== LAMA3, Uncharacterized protein in Gallus gallus [F1NQ51] ==

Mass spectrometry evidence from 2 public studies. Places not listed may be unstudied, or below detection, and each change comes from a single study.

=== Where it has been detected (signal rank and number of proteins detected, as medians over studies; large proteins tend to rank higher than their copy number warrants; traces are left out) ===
* bursa of Fabricius (Gallus gallus with Reticuloendotheliosis virus)  rank 1000 of 5600 (1 study)

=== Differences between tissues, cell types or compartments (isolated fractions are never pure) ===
* migrasomes (collagen) vs cell body — Gallus gallus embryo cells — 1.7x lower (n=3)
* migrasomes (trypsin) vs cell body — Gallus gallus embryo cells — 2.2x lower (n=2)